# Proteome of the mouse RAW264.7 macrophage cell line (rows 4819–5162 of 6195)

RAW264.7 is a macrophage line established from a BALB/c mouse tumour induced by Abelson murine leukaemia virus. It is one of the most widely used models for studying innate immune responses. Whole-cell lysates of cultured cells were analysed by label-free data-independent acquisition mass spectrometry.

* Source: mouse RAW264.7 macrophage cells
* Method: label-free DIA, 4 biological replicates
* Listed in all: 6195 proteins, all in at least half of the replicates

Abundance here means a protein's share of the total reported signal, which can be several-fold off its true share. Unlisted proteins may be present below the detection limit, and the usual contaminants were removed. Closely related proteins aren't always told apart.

4819. Znf143 [O70230] [5.5 ppm]
4820. Thtpa [Q8JZL3] [5.5 ppm]
4821. Hikeshi [Q9DD02] [5.5 ppm]
4822. Rras [P10833] [5.5 ppm]
4823. Osbpl3 [Q9DBS9] [5.5 ppm]
4824. Txndc15 [Q6P6J9] [5.5 ppm]
4825. Phc3 [Q8CHP6] [5.5 ppm]
4826. Ydjc [Q14BV6] [5.5 ppm]
4827. Znf280c [Q6P3Y5] [5.5 ppm]
4828. Camlg [P49070] [5.5 ppm, seen in 3 of 4]
4829. Lsm14b [Q8CGC4] [5.5 ppm]
4830. Ubash3b [Q8BGG7] [5.5 ppm]
4831. Entpd7 [Q3TCT4] [5.5 ppm]
4832. Cdk13 [Q69ZA1] [5.5 ppm]
4833. Tdp2 [Q9JJX7] [5.5 ppm]
4834. Txndc9 [Q9CQ79] [5.5 ppm]
4835. Extl2 [Q9ES89] [5.5 ppm]
4836. Abhd10 [Q6PE15] [5.5 ppm]
4837. Pisd [Q8BSF4] [5.5 ppm]
4838. Ttc39b [Q8BYY4] [5.5 ppm]
4839. Parp10 [Q8CIE4] [5.5 ppm]
4840. Cpsf4 [Q8BQZ5] [5.5 ppm]
4841. Ibtk [Q6ZPR6] [5.4 ppm]
4842. Itpr2 [Q9Z329] [5.4 ppm]
4843. Protein C19orf12 homolog (Q8WUR0) [5.4 ppm]
4844. Adat1 [Q9JHI2] [5.4 ppm]
4845. Orc5 [Q9WUV0] [5.4 ppm]
4846. Mmab [Q9D273] [5.4 ppm]
4847. Sf3b5 [Q923D4] [5.4 ppm, seen in 2 of 4]
4848. Frmd4a [Q8BIE6] [5.4 ppm]
4849. Orc1 [Q9Z1N2] [5.4 ppm]
4850. Plscr3 [Q9JIZ9] [5.4 ppm]
4851. Radx [Q8C779] [5.4 ppm]
4852. Arfrp1 [Q8BXL7] [5.4 ppm]
4853. Nek4 [Q9Z1J2] [5.4 ppm]
4854. Usp38 [Q8BW70] [5.4 ppm]
4855. Ogfod1 [Q3U0K8] [5.4 ppm]
4856. Agpat3 [Q9D517] [5.4 ppm]
4857. Zgpat [Q8VDM1] [5.4 ppm]
4858. Rbfox2 [Q8BP71] [5.4 ppm]
4859. Wdr44 [Q6NVE8] [5.4 ppm]
4860. Mark3 [Q03141] [5.3 ppm]
4861. Clec4a [Q9QZ15] [5.3 ppm, seen in 3 of 4]
4862. Hycc1 [Q6P9N1] [5.3 ppm]
4863. Sirt1 [Q923E4] [5.3 ppm]
4864. Bhlhe41 [Q99PV5] [5.3 ppm]
4865. Pid1 [Q3UBG2] [5.3 ppm, seen in 3 of 4]
4866. Stau2 [Q8CJ67] [5.3 ppm]
4867. Usp36 [B1AQJ2] [5.3 ppm]
4868. Obi1 [Q8K2Y0] [5.3 ppm]
4869. Pnpla7 [A2AJ88] [5.3 ppm]
4870. Marf1 [Q8BJ34] [5.3 ppm, seen in 3 of 4]
4871. Gigyf1 [Q99MR1] [5.3 ppm]
4872. Ppp2r2d [Q925E7] [5.3 ppm]
4873. Fcgr2 [P08101] [5.3 ppm]
4874. Samd9l [Q69Z37] [5.3 ppm]
4875. Samsn1 [P57725] [5.3 ppm]
4876. Phactr4 [Q501J7] [5.3 ppm]
4877. Irak1 [Q62406] [5.3 ppm]
4878. Hcfc2 [Q9D968] [5.2 ppm]
4879. Prkag1 [O54950] [5.2 ppm]
4880. Lmf1 [Q3U3R4] [5.2 ppm]
4881. Hps5 [P59438] [5.2 ppm]
4882. Pcnt [P48725] [5.2 ppm]
4883. Trappc10 [Q3TLI0] [5.2 ppm]
4884. Zfand1 [Q8BFR6] [5.2 ppm]
4885. Haus8 [Q99L00] [5.2 ppm]
4886. Lpp [Q8BFW7] [5.2 ppm]
4887. Ankrd28 [Q505D1] [5.2 ppm]
4888. Eapp [Q5BU09] [5.2 ppm]
4889. Rnf181 [Q9CY62] [5.2 ppm]
4890. Banp [Q8VBU8] [5.2 ppm]
4891. Rab34 [Q64008] [5.2 ppm]
4892. Gas2l3 [Q3UWW6] [5.2 ppm, seen in 3 of 4]
4893. Zfp91 [Q62511] [5.2 ppm]
4894. Snx29 [Q9D3S3] [5.2 ppm, seen in 3 of 4]
4895. UPF0235 protein C15orf40 homolog (Q9CRC3) [5.2 ppm]
4896. Tbl1xr1 [Q8BHJ5] [5.2 ppm]
4897. Myo7a [P97479] [5.2 ppm]
4898. Tsen15 [Q8R3W5] [5.2 ppm]
4899. Znf800 [Q0VEE6] [5.1 ppm, seen in 3 of 4]
4900. Cox15 [Q8BJ03] [5.1 ppm]
4901. Dhps [Q3TXU5] [5.1 ppm]
4902. Igf2bp3 [Q9CPN8] [5.1 ppm]
4903. Ring1 [O35730] [5.1 ppm]
4904. Elp6 [Q8BK75] [5.1 ppm, seen in 3 of 4]
4905. Itm2b [O89051] [5.1 ppm]
4906. Inpp5b [Q8K337] [5.1 ppm]
4907. Atpaf2 [Q91YY4] [5.1 ppm]
4908. Chm [Q9QXG2] [5.1 ppm]
4909. Ankrd49 [Q8VE42] [5.1 ppm]
4910. Ctsf [Q9R013] [5.1 ppm]
4911. Mis18bp1 [Q80WQ8] [5.1 ppm]
4912. Znf511 [Q6P0X2] [5.1 ppm]
4913. Arih2 [Q9Z1K6] [5.1 ppm]
4914. Desi1 [Q9CQT7] [5.1 ppm, seen in 3 of 4]
4915. Ocrl [Q6NVF0] [5.1 ppm]
4916. Arrdc1 [Q99KN1] [5.1 ppm]
4917. Pphln1 [Q8K2H1] [5 ppm]
4918. Smad4 [P97471] [5 ppm]
4919. Map2k7 [Q8CE90] [5 ppm]
4920. Naa16 [Q9DBB4] [5 ppm]
4921. Mgat4b [Q812F8] [5 ppm]
4922. Clcn5 [Q9WVD4] [5 ppm]
4923. Psrc1 [Q9D0P7] [5 ppm, seen in 3 of 4]
4924. Mapk8 [Q91Y86] [5 ppm]
4925. Ttyh3 [Q6P5F7] [5 ppm]
4926. Ica1 [P97411] [5 ppm]
4927. Jade2 [Q6ZQF7] [5 ppm]
4928. Haus1 [Q8BHX1] [5 ppm]
4929. Fra10ac1 [Q8BP78] [5 ppm]
4930. Ggact [Q923B0] [5 ppm]
4931. Fbxo7 [Q3U7U3] [4.9 ppm]
4932. Aff4 [Q9ESC8] [4.9 ppm]
4933. Galnt1 [O08912] [4.9 ppm]
4934. Alg9 [Q8VDI9] [4.9 ppm]
4935. Kmt2b [O08550] [4.9 ppm]
4936. Haus4 [Q8BFT2] [4.9 ppm]
4937. Vps37a [Q8CHS8] [4.9 ppm]
4938. Ago1 [Q8CJG1] [4.9 ppm]
4939. Cpeb4 [Q7TN98] [4.9 ppm]
4940. Pdpr [Q7TSQ8] [4.9 ppm]
4941. Atr [Q9JKK8] [4.9 ppm]
4942. Evi5 [P97366] [4.9 ppm]
4943. Gtpbp10 [Q8K013] [4.9 ppm]
4944. Ncapg2 [Q6DFV1] [4.9 ppm]
4945. Ppm1l [Q8BHN0] [4.9 ppm]
4946. Lxn [P70202] [4.9 ppm, seen in 3 of 4]
4947. Trim3 [Q9R1R2] [4.9 ppm]
4948. Uqcc1 [Q9CWU6] [4.9 ppm]
4949. Zswim8 [Q3UHH1] [4.9 ppm]
4950. Fam20c [Q5MJS3] [4.9 ppm]
4951. Grpel2 [O88396] [4.8 ppm]
4952. Ppfia3/Ppfia2 [P60469] [4.8 ppm]
4953. Cdc27 [A2A6Q5] [4.8 ppm, seen in 3 of 4]
4954. Xaf1 [Q5NBU8] [4.8 ppm, seen in 3 of 4]
4955. Sik3 [Q6P4S6] [4.8 ppm]
4956. Slc39a10 [Q6P5F6] [4.8 ppm]
4957. Nfx1 [B1AY10] [4.8 ppm]
4958. Arsa [P50428] [4.8 ppm]
4959. Tbc1d25 [A1A5B6] [4.8 ppm]
4960. Tmem120a [Q8C1E7] [4.8 ppm, seen in 2 of 4]
4961. Arl14ep [Q8BIX3] [4.8 ppm]
4962. Arap3 [Q8R5G7] [4.8 ppm]
4963. Kpna4 [O35343] [4.8 ppm]
4964. Map3k4 [O08648] [4.8 ppm]
4965. Il16 [O54824] [4.8 ppm]
4966. Tubb2b [Q9CWF2] [4.8 ppm]
4967. Lpgat1 [Q91YX5] [4.8 ppm]
4968. Nfrkb [Q6PIJ4] [4.8 ppm]
4969. Rusf1 [Q91W34] [4.8 ppm]
4970. Sowahc [Q8C0J6] [4.8 ppm]
4971. Smyd2 [Q8R5A0] [4.8 ppm]
4972. Strbp [Q91WM1] [4.8 ppm]
4973. Senp7 [Q8BUH8] [4.8 ppm]
4974. Pdss2 [Q33DR3] [4.8 ppm]
4975. Dennd2d [Q91VV4] [4.7 ppm]
4976. Apobec3 [Q99J72] [4.7 ppm, seen in 3 of 4]
4977. Rab7b [Q8VEA8] [4.7 ppm]
4978. Xpo6 [Q924Z6] [4.7 ppm]
4979. Srf [Q9JM73] [4.7 ppm]
4980. Zng1 [Q8VEH6] [4.7 ppm, seen in 3 of 4]
4981. Pex1 [Q5BL07] [4.7 ppm]
4982. Atp8a1 [P70704] [4.7 ppm]
4983. Avl9 [Q80U56] [4.7 ppm, seen in 3 of 4]
4984. Atp13a2 [Q9CTG6] [4.7 ppm]
4985. Casp2 [P29594] [4.7 ppm]
4986. Ubtd1 [Q91WB7] [4.7 ppm]
4987. Fastkd2 [Q922E6] [4.7 ppm]
4988. Mef2c [Q8CFN5] [4.7 ppm, seen in 3 of 4]
4989. Nectin1 [Q9JKF6] [4.7 ppm]
4990. Bach1 [P97302] [4.7 ppm]
4991. Znf830 [Q8R1N0] [4.7 ppm]
4992. Crebbp [P45481] [4.7 ppm]
4993. Mcrip2 [Q9CQB2] [4.7 ppm]
4994. Adat2 [Q6P6J0] [4.7 ppm]
4995. Atrn [Q9WU60] [4.7 ppm]
4996. Amacr [O09174] [4.7 ppm]
4997. Tfdp1 [Q08639] [4.7 ppm]
4998. Isca2 [Q9DCB8] [4.7 ppm]
4999. Tsc2 [Q61037] [4.7 ppm]
5000. Ankrd52 [Q8BTI7] [4.7 ppm]
5001. Gorasp1 [Q91X51] [4.6 ppm, seen in 3 of 4]
5002. Cwf19l2 [Q8BG79] [4.6 ppm]
5003. Mtres1 [Q9CQF4] [4.6 ppm]
5004. Pptc7 [Q6NVE9] [4.6 ppm]
5005. Tusc3 [Q8BTV1] [4.6 ppm]
5006. Stk11 [Q9WTK7] [4.6 ppm]
5007. Ercc3 [P49135] [4.6 ppm]
5008. Pus3 [Q9JI38] [4.6 ppm]
5009. Lrrc14 [Q8VC16] [4.6 ppm]
5010. Csad [Q9DBE0] [4.6 ppm]
5011. Mindy2 [Q6PDI6] [4.6 ppm]
5012. Bag5 [Q8CI32] [4.6 ppm]
5013. Zc3h3 [Q8CHP0] [4.6 ppm]
5014. Bet1l [O35153] [4.6 ppm, seen in 3 of 4]
5015. Man1b1 [A2AJ15] [4.6 ppm]
5016. Stn1 [Q8K2X3] [4.6 ppm]
5017. Fblim1 [Q71FD7] [4.6 ppm]
5018. Smcr8 [Q3UMB5] [4.6 ppm]
5019. Fbxo4 [Q8CHQ0] [4.6 ppm]
5020. Usp30 [Q3UN04] [4.6 ppm, seen in 3 of 4]
5021. Pacs2 [Q3V3Q7] [4.6 ppm]
5022. Nostrin [Q6WKZ7] [4.6 ppm]
5023. Polrmt [Q8BKF1] [4.5 ppm]
5024. Myom3 [A2ABU4] [4.5 ppm]
5025. Zmym2 [Q9CU65] [4.5 ppm]
5026. Fbxo38 [Q8BMI0] [4.5 ppm]
5027. Lclat1 [Q3UN02] [4.5 ppm]
5028. Tsc1 [Q9EP53] [4.5 ppm]
5029. Itpr1 [P11881] [4.5 ppm]
5030. Selenoo [Q9DBC0] [4.5 ppm]
5031. Znf385a [Q8VD12] [4.5 ppm]
5032. Borcs6 [Q9D6W8] [4.5 ppm]
5033. B4galt7 [Q8R087] [4.5 ppm]
5034. Itgb7 [P26011] [4.5 ppm]
5035. Pign [Q9R1S3] [4.5 ppm]
5036. Spen [Q62504] [4.5 ppm]
5037. Golga1 [Q9CW79] [4.5 ppm]
5038. Kifap3 [P70188] [4.5 ppm]
5039. Ccdc97 [Q9DBT3] [4.5 ppm]
5040. Slbp [P97440] [4.5 ppm]
5041. Tab1 [Q8CF89] [4.5 ppm]
5042. Fut11 [Q8BHC9] [4.5 ppm]
5043. Znf24 [Q91VN1] [4.5 ppm]
5044. Clip2 [Q9Z0H8] [4.5 ppm]
5045. Mtmr12 [Q80TA6] [4.5 ppm]
5046. Frmd4b [Q920B0] [4.5 ppm]
5047. Med20 [Q9R0X0] [4.5 ppm]
5048. Prkab1 [Q9R078] [4.5 ppm]
5049. Gtpbp3 [Q923K4] [4.5 ppm]
5050. Dcaf11 [Q91VU6] [4.5 ppm]
5051. Sacs [Q9JLC8] [4.5 ppm]
5052. Ttc17 [E9PVB5] [4.5 ppm]
5053. Kat2a [Q9JHD2] [4.5 ppm, seen in 3 of 4]
5054. Sccpdh [Q8R127] [4.5 ppm]
5055. Nt5c3a [Q9D020] [4.5 ppm]
5056. Card19 [Q9D1I2] [4.5 ppm]
5057. Psmc3ip [O35047] [4.4 ppm]
5058. Fez2 [Q6TYB5] [4.4 ppm]
5059. Rdh10 [Q8VCH7] [4.4 ppm]
5060. Edem3 [Q2HXL6] [4.4 ppm]
5061. Smg7 [Q5RJH6] [4.4 ppm]
5062. Dock5 [B2RY04] [4.4 ppm]
5063. Tspyl1 [O88852] [4.4 ppm]
5064. Mtmr14 [Q8VEL2] [4.4 ppm, seen in 3 of 4]
5065. Cdca2 [Q14B71] [4.4 ppm]
5066. Dgat1 [Q9Z2A7] [4.4 ppm]
5067. Spsb2 [O88838] [4.4 ppm]
5068. Rb1 [P13405] [4.4 ppm]
5069. Tmub1 [Q9JMG3] [4.4 ppm]
5070. Lsm11 [Q8BUV6] [4.4 ppm]
5071. Adh7 [Q64437] [4.4 ppm]
5072. Il2rg [P34902] [4.4 ppm]
5073. Commd4 [Q9CQ02] [4.4 ppm]
5074. Ears2 [Q9CXJ1] [4.4 ppm]
5075. Mettl15 [Q9DCL4] [4.4 ppm]
5076. Bap1 [Q99PU7] [4.4 ppm, seen in 3 of 4]
5077. Pwwp3a [Q6DID5] [4.4 ppm]
5078. Tsen2 [Q6P7W5] [4.3 ppm]
5079. Xlr [P05531] [4.3 ppm]
5080. Unk [Q8BL48] [4.3 ppm]
5081. Rnf135 [Q9CWS1] [4.3 ppm]
5082. Lrrc20 [Q8CI70] [4.3 ppm]
5083. Nr2c1 [Q505F1] [4.3 ppm]
5084. Cmip [Q9D486] [4.3 ppm]
5085. Cutc [Q9D8X1] [4.3 ppm]
5086. Haus3 [Q8QZX2] [4.3 ppm, seen in 3 of 4]
5087. Nprl3 [Q8VIJ8] [4.3 ppm]
5088. Ambra1 [A2AH22] [4.3 ppm]
5089. Terf2ip [Q91VL8] [4.3 ppm]
5090. Spg11 [Q3UHA3] [4.3 ppm]
5091. Smpdl3a [P70158] [4.3 ppm]
5092. Smg6 [P61406] [4.3 ppm]
5093. Arl15 [Q8BGR6] [4.3 ppm]
5094. Gab2 [Q9Z1S8] [4.3 ppm]
5095. Caap1 [Q8VDY9] [4.3 ppm]
5096. Atm [Q62388] [4.3 ppm]
5097. Calcoco1 [Q8CGU1] [4.3 ppm]
5098. Lpcat3 [Q91V01] [4.3 ppm, seen in 3 of 4]
5099. Ddx55 [Q6ZPL9] [4.3 ppm]
5100. Cyhr1 [Q9QXA1] [4.2 ppm]
5101. Ubac1 [Q8VDI7] [4.2 ppm]
5102. Capn7 [Q9R1S8] [4.2 ppm]
5103. Pacc1 [Q9D771] [4.2 ppm]
5104. Bcs1l [Q9CZP5] [4.2 ppm]
5105. Gtf2h3 [Q8VD76] [4.2 ppm]
5106. Tango2 [P54797] [4.2 ppm, seen in 3 of 4]
5107. Kptn [Q8VCX6] [4.2 ppm]
5108. Tut4 [B2RX14] [4.2 ppm]
5109. Gnptg [Q6S5C2] [4.2 ppm]
5110. Fars2 [Q99M01] [4.2 ppm]
5111. Trps1 [Q925H1] [4.2 ppm]
5112. Vps50 [Q8CI71] [4.2 ppm]
5113. Nanp [Q9CPT3] [4.2 ppm]
5114. Atf6 [F6VAN0] [4.2 ppm, seen in 3 of 4]
5115. Rb1cc1 [Q9ESK9] [4.2 ppm]
5116. Naip6/Naip2 [Q9JIB6] [4.2 ppm]
5117. Fam234b [Q8BYI8] [4.2 ppm]
5118. Rnf41 [Q8BH75] [4.2 ppm]
5119. Mier1 [Q5UAK0] [4.2 ppm]
5120. Clec4e [Q9R0Q8] [4.2 ppm]
5121. Rbm45 [Q8BHN5] [4.1 ppm]
5122. Mmgt2 [Q8R3L0] [4.1 ppm]
5123. Homer3 [Q99JP6] [4.1 ppm]
5124. Speg [Q62407] [4.1 ppm]
5125. Cd9 [P40240] [4.1 ppm]
5126. Itgal [P24063] [4.1 ppm, seen in 3 of 4]
5127. Alg11 [Q3TZM9] [4.1 ppm]
5128. Efcab14 [Q8BGQ6] [4.1 ppm]
5129. Ube2t [Q9CQ37] [4.1 ppm, seen in 3 of 4]
5130. Tmem168 [Q91VX9] [4.1 ppm]
5131. Mphosph8 [Q3TYA6] [4.1 ppm]
5132. Fem1aa [Q9Z2G1] [4.1 ppm]
5133. Gemin6 [Q9CX53] [4.1 ppm]
5134. Tmem192 [Q9CXT7] [4.1 ppm, seen in 3 of 4]
5135. Rmnd1 [Q8CI78] [4.1 ppm]
5136. Sbf2 [E9PXF8] [4.1 ppm]
5137. Adgre5 [Q9Z0M6] [4.1 ppm]
5138. Pan2 [Q8BGF7] [4.1 ppm]
5139. Tbl1x [Q9QXE7] [4.1 ppm]
5140. D2hgdh [Q8CIM3] [4.1 ppm]
5141. Kdm3a [Q6PCM1] [4.1 ppm]
5142. Trpm7 [Q923J1] [4.1 ppm]
5143. Atg13 [Q91YI1] [4.1 ppm]
5144. Paat [Q9D2Q3] [4.1 ppm]
5145. Sh2b3 [O09039] [4.1 ppm]
5146. Kif16b [B1AVY7] [4.1 ppm]
5147. Ccm2 [Q8K2Y9] [4 ppm]
5148. Aplf [Q9D842] [4 ppm]
5149. Nfic [P70255] [4 ppm]
5150. Prkci [Q62074] [4 ppm]
5151. Fbxl20 [Q9CZV8] [4 ppm]
5152. Sap30 [O88574] [4 ppm]
5153. Rit1 [P70426] [4 ppm]
5154. Lrrc8a [Q80WG5] [4 ppm]
5155. App [P12023] [4 ppm]
5156. Recql5 [Q8VID5] [4 ppm]
5157. DSCC1 [Q14AI0] [4 ppm]
5158. Tarbp2 [P97473] [4 ppm, seen in 3 of 4]
5159. Ino80c [Q8BHA0] [4 ppm]
5160. Nsmce1 [Q9D720] [4 ppm]
5161. Specc1l [Q2KN98] [4 ppm]
5162. Rin3 [P59729] [4 ppm]